RANBP1 – RAN binding protein 1 in Equus caballus [A0A3Q2GZK6]

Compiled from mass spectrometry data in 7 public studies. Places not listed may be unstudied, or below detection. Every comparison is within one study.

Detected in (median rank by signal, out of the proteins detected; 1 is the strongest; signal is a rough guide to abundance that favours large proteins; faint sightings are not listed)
superficial digital flexor tendon: rank 520 of 4600 (1 study)
myofibroblasts: rank 510 of 3200 (1 study)
common digital extensor tendon: rank 590 of 3800 (1 study)
deep digital flexor tendon: rank 670 of 3900 (1 study)
articular cartilage: rank 820 of 3000 (1 study)
endometrium: rank 850 of 2000 (1 study)
left atrium: rank 1300 of 3100 (3 studies, 810 to 1500)
right atrium: rank 1500 of 3900 (2 studies, 1200 to 1900)
left ventricle: rank 1500 of 3600 (2 studies, 1200 to 1800)
right ventricle: rank 1800 of 4600 (1 study)